PA14_37530 Putative hydrolase in Pseudomonas aeruginosa

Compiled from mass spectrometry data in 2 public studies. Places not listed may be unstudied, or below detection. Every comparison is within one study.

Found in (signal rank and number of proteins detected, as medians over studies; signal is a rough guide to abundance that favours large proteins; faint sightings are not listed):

- cultured cells | no. 2300 of 4400 (1 study)

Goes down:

- nutrient-replete growth vs 48 h nitrogen starvation, in Pseudomonas aeruginosa UCBPP-PA14 cells in MOPS minimal medium: 6.3× (n=4)
- 3 h vs 1 h of growth, in Pseudomonas aeruginosa PA14 liquid cultures: 2.2× (n=4)